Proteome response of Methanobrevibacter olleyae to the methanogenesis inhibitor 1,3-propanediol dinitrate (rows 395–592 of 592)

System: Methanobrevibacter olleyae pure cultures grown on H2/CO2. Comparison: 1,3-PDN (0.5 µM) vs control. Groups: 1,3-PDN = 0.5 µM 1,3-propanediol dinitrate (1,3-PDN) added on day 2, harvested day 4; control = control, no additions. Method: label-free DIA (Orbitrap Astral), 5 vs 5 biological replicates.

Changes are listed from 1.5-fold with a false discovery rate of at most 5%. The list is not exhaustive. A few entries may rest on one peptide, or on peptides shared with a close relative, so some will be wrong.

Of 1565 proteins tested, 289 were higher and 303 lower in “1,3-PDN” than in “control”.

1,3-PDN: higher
SAMN02910297_00531 4-phosphopantoate--beta-alanine ligase; 1.7-fold, 5/5 agree
pheT Phenylalanine--tRNA ligase beta subunit; 1.7-fold, 5/5 agree
SAMN02910297_00025 tRNA (cytidine(56)-2'-O)-methyltransferase; 1.7-fold, 5/5 agree
rpl40e Large ribosomal subunit protein eL40; 1.7-fold, 5/5 agree
SAMN02910297_01756 DNA-(apurinic or apyrimidinic site) lyase; 1.7-fold, 5/5 agree
YLM1_0237 Cobalamin biosynthesis protein CbiG; 1.7-fold, 5/5 agree
hisG ATP phosphoribosyltransferase; 1.7-fold, 5/5 agree
SAMN02910297_00691 Cobalt-precorrin 4 C11-methyltransferase; 1.7-fold, 5/5 agree
hisD Histidinol dehydrogenase; 1.7-fold, 5/5 agree
cpgS Cyclic 2,3-diphosphoglycerate synthetase; 1.7-fold, 5/5 agree
YLM1_0303 Universal stress protein UspA; 1.7-fold, 5/5 agree
E7Z75_04510 acetate--CoA ligase (ADP-forming); 1.7-fold, 5/5 agree
SAMN02910297_00383 DNA-binding protein SAMN02910297_00383; 1.7-fold, 5/5 agree
top6B Type 2 DNA topoisomerase 6 subunit B; 1.7-fold, 5/5 agree
purM Phosphoribosylformylglycinamidine cyclo-ligase; 1.7-fold, 5/5 agree
SAMN02910297_01139 Choline kinase; 1.7-fold, 5/5 agree
E7Z75_09855 Adhesin-like protein; 1.7-fold, 5/5 agree
E7Z75_01465 DUF2099 family protein; 1.7-fold, 4/4 agree
cbiD Cobalt-precorrin-5B C(1)-methyltransferase; 1.7-fold, 5/5 agree
SAMN02910297_00107 CBS domain-containing protein; 1.6-fold, 5/5 agree
leuS Leucine--tRNA ligase; 1.6-fold, 5/5 agree
rpl10 Large ribosomal subunit protein uL10; 1.6-fold, 5/5 agree
SAMN02910297_00620 CBS domain-containing protein; 1.6-fold, 5/5 agree
rps7 Small ribosomal subunit protein uS7; 1.6-fold, 5/5 agree
SAMN02910297_01020 Ribosome maturation protein SDO1 homolog; 1.6-fold, 5/5 agree
mtd F420-dependent methylenetetrahydromethanopterin dehydrogenase; 1.6-fold, 5/5 agree
rpl11 Large ribosomal subunit protein uL11; 1.6-fold, 5/5 agree
SAMN02910297_00803 DNA-directed RNA polymerase subunit K; 1.6-fold, 5/5 agree
SAMN02910297_00797 Isopentenyl phosphate kinase; 1.6-fold, 5/5 agree
SAMN02910297_01051 Methanogeneis marker protein 13; 1.6-fold, 5/5 agree
rps6e Small ribosomal subunit protein eS6; 1.6-fold, 5/5 agree
pyrE Orotate phosphoribosyltransferase; 1.6-fold, 5/5 agree
SAMN02910297_01640 DUF2121 domain-containing protein; 1.6-fold, 5/5 agree
SAMN02910297_00300 5-methyltetrahydropteroyltriglutamate--homocysteine methyltransferase; 1.6-fold, 5/5 agree
SAMN02910297_01774 UPF0305 protein SAMN02910297_01774; 1.6-fold, 5/5 agree
SAMN02910297_01770 Sugar phosphate isomerase/epimerase; 1.6-fold, 5/5 agree
SAMN02910297_00743 Helix-turn-helix domain-containing protein; 1.6-fold, 5/5 agree
SAMN02910297_00672 Phosphoesterase; 1.6-fold, 5/5 agree
atpE A-type ATP synthase subunit E; 1.6-fold, 5/5 agree
rps13 Small ribosomal subunit protein uS13; 1.6-fold, 5/5 agree
SAMN02910297_01304 Phosphomevalonate dehydratase large subunit; 1.6-fold, 5/5 agree
pfdB Prefoldin subunit beta; 1.6-fold, 5/5 agree
SAMN02910297_00047 Tetrahydromethanopterin S-methyltransferase subunit H; 1.6-fold, 5/5 agree
SAMN02910297_01218 CBS domain-containing protein; 1.6-fold, 5/5 agree
rps19e Small ribosomal subunit protein eS19; 1.6-fold, 5/5 agree
E7Z75_06915 Big-1 domain-containing protein; 1.6-fold, 5/5 agree
deoC Deoxyribose-phosphate aldolase; 1.6-fold, 5/5 agree
SAMN02910297_00106 prephenate dehydratase; 1.6-fold, 5/5 agree
SAMN02910297_01173 Uncharacterized protein; 1.6-fold, 5/5 agree
SAMN02910297_00693 Precorrin-2 C20-methyltransferase CbiL; 1.6-fold, 5/5 agree
gatA Glutamyl-tRNA(Gln) amidotransferase subunit A; 1.6-fold, 5/5 agree
cofE Coenzyme F420:L-glutamate ligase; 1.6-fold, 5/5 agree
SAMN02910297_00018 Putative nickel insertion protein; 1.6-fold, 5/5 agree
glyA Serine hydroxymethyltransferase; 1.6-fold, 5/5 agree
flpA Fibrillarin-like rRNA/tRNA 2'-O-methyltransferase; 1.6-fold, 5/5 agree
SAMN02910297_01096 Methanogen homoisocitrate dehydrogenase; 1.6-fold, 5/5 agree
rps3 Small ribosomal subunit protein uS3; 1.6-fold, 5/5 agree
rps19p Small ribosomal subunit protein uS19; 1.6-fold, 5/5 agree
E7Z75_08030 NAD-dependent epimerase/dehydratase family protein; 1.6-fold, 4/4 agree
SAMN02910297_00023 Dimerisation domain-containing protein; 1.6-fold, 5/5 agree
SAMN02910297_01639 Desulfoferrodoxin Dfx; 1.6-fold, 5/5 agree
SAMN02910297_01018 Adhesin-like protein; 1.6-fold, 5/5 agree
cofD 2-phospho-L-lactate transferase; 1.6-fold, 5/5 agree
SAMN02910297_01435 DNA-binding transcriptional regulator, MarR family; 1.6-fold, 5/5 agree
E7Z75_07615 Preflagellin peptidase FlaK; 1.6-fold, 5/5 agree
SAMN02910297_01746 UDP-galactopyranose mutase; 1.6-fold, 5/5 agree
nucS Endonuclease NucS; 1.6-fold, 5/5 agree
SAMN02910297_00909 Proteasome lid subunit RPN8/RPN11, contains Jab1/MPN metalloenzyme (JAMM) motif; 1.6-fold, 5/5 agree
SAMN02910297_01489 Coenzyme F420 hydrogenase subunit alpha; 1.6-fold, 5/5 agree
SAMN02910297_00629 Indolepyruvate ferredoxin oxidoreductase subunit beta; 1.6-fold, 5/5 agree
SAMN02910297_01491 Coenzyme F420 hydrogenase subunit gamma; 1.6-fold, 5/5 agree
SAMN02910297_00892 A1A0 archaeal ATP synthase subunit H AhaH; 1.6-fold, 5/5 agree
SAMN02910297_01361 Protein translation factor SUI1 homolog; 1.6-fold, 5/5 agree
SAMN02910297_01771 ATPase; 1.6-fold, 5/5 agree
rpl23 Large ribosomal subunit protein uL23; 1.6-fold, 5/5 agree
SAMN02910297_00830 HD domain-containing protein; 1.6-fold, 5/5 agree
rps8 Small ribosomal subunit protein uS8; 1.5-fold, 5/5 agree
rpl3 Large ribosomal subunit protein uL3; 1.5-fold, 5/5 agree
YLM1_0598 Orotidine 5'-phosphate decarboxylase; 1.5-fold, 5/5 agree
SAMN02910297_01490 Coenzyme F420 hydrogenase delta subunit FrhD; 1.5-fold, 5/5 agree
SAMN02910297_01599 Molybdenum cofactor biosynthesis protein MoaE; 1.5-fold, 5/5 agree
SAMN02910297_00412 formylmethanofuran dehydrogenase; 1.5-fold, 5/5 agree
YLM1_0100 Transcriptional regulator; 1.5-fold, 5/5 agree
rps5 Small ribosomal subunit protein uS5; 1.5-fold, 5/5 agree
SAMN02910297_01809 MarR family transcriptional regulator; 1.5-fold, 5/5 agree
SAMN02910297_00357 acetate--CoA ligase (ADP-forming); 1.5-fold, 5/5 agree
SAMN02910297_00002 Peptidase U62 family; 1.5-fold, 5/5 agree
mvk Mevalonate kinase; 1.5-fold, 5/5 agree
rpl15 Large ribosomal subunit protein uL15; 1.5-fold, 5/5 agree
rrp41 Exosome complex component Rrp41; 1.5-fold, 5/5 agree
SAMN02910297_00217 2-oxoglutarate synthase subunit KorA; 1.5-fold, 5/5 agree
mptD Dihydroneopterin aldolase; 1.5-fold, 5/5 agree
SAMN02910297_00688 Precorrin-6A/cobalt-precorrin-6A reductase; 1.5-fold, 5/5 agree
SAMN02910297_01698 PH domain-containing protein; 1.5-fold, 5/5 agree
SAMN02910297_00086 AsnC family transcriptional regulator; 1.5-fold, 5/5 agree
nadA Quinolinate synthase; 1.5-fold, 5/5 agree
SAMN02910297_01272 Glucosamine--fructose-6-phosphate aminotransferase (Isomerizing); 1.5-fold, 5/5 agree
E7Z75_00115 Uncharacterized protein; 1.5-fold, 5/5 agree
SAMN02910297_00602 Uncharacterized protein; 1.5-fold, 5/5 agree
SAMN02910297_00746 2-oxoisovalerate ferredoxin oxidoreductase alpha subunit; 1.5-fold, 5/5 agree
SAMN02910297_00108 CBS domain-containing protein; 1.5-fold, 5/5 agree

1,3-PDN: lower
SAMN02910297_00079 DUF1922 domain-containing protein; 1.8-fold, 5/5 agree
SAMN02910297_01801 Glycosyl transferase GT2 family; 1.8-fold, 5/5 agree
SAMN02910297_01381 Uncharacterized protein; 1.8-fold, 5/5 agree
SAMN02910297_01748 Formate dehydrogenase major subunit; 1.7-fold, 5/5 agree
SAMN02910297_01331 Putative zinc ribbon domain-containing protein; 1.7-fold, 5/5 agree
YLM1_0701 Zinc-ribbon domain-containing protein; 1.7-fold, 5/5 agree
YLM1_0689 ATPase; 1.7-fold, 5/5 agree
SAMN02910297_01305 Cysteine synthase A; 1.7-fold, 5/5 agree
SAMN02910297_00019 Alpha-ribazole phosphatase CobZ; 1.7-fold, 5/5 agree
SAMN02910297_01273 DUF447 family protein; 1.7-fold, 5/5 agree
E7Z75_00540 Big-1 domain-containing protein; 1.7-fold, 4/5 agree
SAMN02910297_00775 NitT/TauT family transport system substrate-binding protein; 1.7-fold, 5/5 agree
SAMN02910297_00424 Probable formate transporter; 1.7-fold, 5/5 agree
SAMN02910297_01649 Glyceraldehyde 3-phosphate phosphatase; 1.7-fold, 5/5 agree
secY Protein translocase subunit SecY; 1.7-fold, 5/5 agree
nadK NAD kinase; 1.7-fold, 5/5 agree
SAMN02910297_00752 HxlR family transcriptional regulator; 1.7-fold, 5/5 agree
YLM1_0363 Hydrolase TatD family; 1.7-fold, 5/5 agree
SAMN02910297_01128 ABC transporter ATP-binding protein; 1.7-fold, 5/5 agree
YLM1_0880 Uncharacterized protein; 1.7-fold, 5/5 agree
SAMN02910297_00477 Mrr N-terminal domain-containing protein; 1.7-fold, 5/5 agree
YLM1_0275 Nicotinate-nucleotide pyrophosphorylase [carboxylating]; 1.7-fold, 5/5 agree
YLM1_1147 Glycosyl transferase GT4 family; 1.7-fold, 5/5 agree
YLM1_0386 CRISPR-associated endoribonuclease; 1.7-fold, 4/4 agree
SAMN02910297_00670 Uncharacterized protein; 1.7-fold, 5/5 agree
YLM1_0167 GNAT family acetyltransferase; 1.7-fold, 5/5 agree
SAMN02910297_00228 Biopolymer transport protein ExbB; 1.7-fold, 4/5 agree
YLM1_0230 Cytidyltransferase-related domain-containing protein; 1.7-fold, 5/5 agree
SAMN02910297_01722 ATP-grasp domain-containing protein; 1.7-fold, 5/5 agree
SAMN02910297_00952 Adhesin-like protein; 1.7-fold, 5/5 agree
SAMN02910297_00578 Nitroreductase family protein; 1.7-fold, 5/5 agree
YLM1_0224 MoxR-like ATPase; 1.7-fold, 5/5 agree
SAMN02910297_00265 Redox-active disulfide protein; 1.7-fold, 5/5 agree
SAMN02910297_00651 Uncharacterized protein; 1.7-fold, 5/5 agree
YLM1_0369 Adhesin-like protein; 1.7-fold, 5/5 agree
SAMN02910297_00266 Peptidase S49 family; 1.7-fold, 5/5 agree
SAMN02910297_00722 Uncharacterized protein; 1.6-fold, 5/5 agree
SAMN02910297_00891 A-type ATP synthase subunit I; 1.6-fold, 5/5 agree
E7Z75_06865 DUF1610 domain-containing protein; 1.6-fold, 5/5 agree
YLM1_0063 dolichyl-phosphooligosaccharide-protein glycotransferase; 1.6-fold, 5/5 agree
SAMN02910297_00485 Adhesin-like protein; 1.6-fold, 5/5 agree
SAMN02910297_01751 ATP-dependent DNA helicase; 1.6-fold, 5/5 agree
bioD ATP-dependent dethiobiotin synthetase BioD; 1.6-fold, 5/5 agree
SAMN02910297_00862 ATP-binding cassette, sub-family E, member 1; 1.6-fold, 5/5 agree
SAMN02910297_00720 Radical SAM domain-containing protein; 1.6-fold, 5/5 agree
YLM1_0784 Uncharacterized protein; 1.6-fold, 4/5 agree
YLM1_1325 Phosphoglycolate phosphatase; 1.6-fold, 5/5 agree
hisB Imidazoleglycerol-phosphate dehydratase; 1.6-fold, 5/5 agree
SAMN02910297_00711 DUF371 domain-containing protein; 1.6-fold, 5/5 agree
SAMN02910297_00595 Exopolysaccharide biosynthesis polyprenyl glycosylphosphotransferase; 1.6-fold, 5/5 agree
SAMN02910297_00901 DUF3100 domain-containing protein; 1.6-fold, 5/5 agree
rfcS Replication factor C small subunit; 1.6-fold, 5/5 agree
SAMN02910297_00227 Biopolymer transport protein ExbD; 1.6-fold, 5/5 agree
purE N5-carboxyaminoimidazole ribonucleotide mutase; 1.6-fold, 5/5 agree
SAMN02910297_01403 Acetolactate synthase small subunit; 1.6-fold, 5/5 agree
SAMN02910297_00469 Toxic anion resistance protein; 1.6-fold, 5/5 agree
fen Flap endonuclease 1; 1.6-fold, 5/5 agree
SAMN02910297_01598 Nicotinamide-nucleotide adenylyltransferase; 1.6-fold, 5/5 agree
E7Z75_05275 4Fe-4S dicluster domain-containing protein; 1.6-fold, 5/5 agree
thiM Hydroxyethylthiazole kinase; 1.6-fold, 5/5 agree
SAMN02910297_01197 Carbonic anhydrase or acetyltransferase, isoleucine patch superfamily; 1.6-fold, 5/5 agree
SAMN02910297_00714 Uncharacterized protein; 1.6-fold, 5/5 agree
SAMN02910297_00663 Zinc-ribbon domain-containing protein; 1.6-fold, 5/5 agree
SAMN02910297_00654 Mechanosensitive ion channel; 1.6-fold, 4/4 agree
SAMN02910297_00575 Fumarate reductase (CoM/CoB) subunit A; 1.6-fold, 5/5 agree
YLM1_0025 Adhesin-like protein; 1.6-fold, 5/5 agree
SAMN02910297_01506 8-amino-7-ketopelargonate synthase; 1.6-fold, 5/5 agree
SAMN02910297_01713 Multimeric flavodoxin WrbA; 1.6-fold, 5/5 agree
YLM1_0619 Glycosyl transferase GT2 family; 1.6-fold, 5/5 agree
SAMN02910297_01609 BRO family, N-terminal domain; 1.6-fold, 5/5 agree
YLM1_0923 Adhesin-like protein; 1.6-fold, 5/5 agree
SAMN02910297_00105 Uncharacterized protein; 1.6-fold, 5/5 agree
SAMN02910297_01251 Adhesin-like protein; 1.6-fold, 5/5 agree
SAMN02910297_00561 Adhesin-like protein; 1.6-fold, 5/5 agree
pus10 tRNA pseudouridine synthase Pus10; 1.6-fold, 5/5 agree
YLM1_0371 HEAT repeat-containing protein; 1.6-fold, 5/5 agree
SAMN02910297_00968 Heavy metal translocating P-type ATPase; 1.5-fold, 5/5 agree
YLM1_0606 Adhesin-like protein; 1.5-fold, 5/5 agree
SAMN02910297_00733 Geranylgeranyl reductase family; 1.5-fold, 5/5 agree
YLM1_0757 Thoeris protein ThsB TIR-like domain-containing protein; 1.5-fold, 5/5 agree
SAMN02910297_01134 CMP/dCMP deaminase; 1.5-fold, 5/5 agree
E7Z75_02190 Glutathione peroxidase; 1.5-fold, 5/5 agree
SAMN02910297_01766 Excinuclease ABC A subunit UvrA; 1.5-fold, 5/5 agree
SAMN02910297_00732 PH domain-containing protein; 1.5-fold, 5/5 agree
SAMN02910297_00856 SAP domain-containing protein; 1.5-fold, 5/5 agree
SAMN02910297_01159 Cu+-exporting ATPase; 1.5-fold, 5/5 agree
SAMN02910297_01158 2,4-dienoyl-CoA reductase; 1.5-fold, 5/5 agree
YLM1_1647 Cell wall biosynthesis glycosyl transferase; 1.5-fold, 5/5 agree
SAMN02910297_00507 NurA 5'-3' nuclease; 1.5-fold, 5/5 agree
SAMN02910297_01406 Uncharacterized protein; 1.5-fold, 5/5 agree
SAMN02910297_00737 Zn-dependent peptidase ImmA, M78 family; 1.5-fold, 5/5 agree
SAMN02910297_00545 Aspartate carbamoyltransferase; 1.5-fold, 5/5 agree
SAMN02910297_01727 Molybdenum cofactor biosynthesis protein MoaA-like protein; 1.5-fold, 5/5 agree
taw1 S-adenosyl-L-methionine-dependent tRNA 4-demethylwyosine synthase; 1.5-fold, 5/5 agree
SAMN02910297_01223 Energy-converting hydrogenase A subunit Q; 1.5-fold, 5/5 agree
SAMN02910297_01708 DNA-binding transcriptional regulator, MarR family; 1.5-fold, 5/5 agree
SAMN02910297_01767 Malate dehydrogenase; 1.5-fold, 5/5 agree